# ZMO0279 Cold-shock DNA-binding domain protein in Zymomonas mobilis

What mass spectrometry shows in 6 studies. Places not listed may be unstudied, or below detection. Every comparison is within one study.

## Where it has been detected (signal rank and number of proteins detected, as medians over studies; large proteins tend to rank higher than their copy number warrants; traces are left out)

- cultured cells  rank 32 of 1500 (6 studies, 23 to 35)

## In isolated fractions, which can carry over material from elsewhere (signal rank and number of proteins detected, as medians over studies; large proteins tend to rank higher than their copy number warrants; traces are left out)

- cultured cells, culture medium  rank 54 of 1200 (1 study)

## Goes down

- cellobiose-adapted growth vs glucose growth [cell pellets of Zymomonas mobilis ZM4 expressing Caulobacter crescentus glycosyl hydrolase GH3]: 1.6-fold (n=3)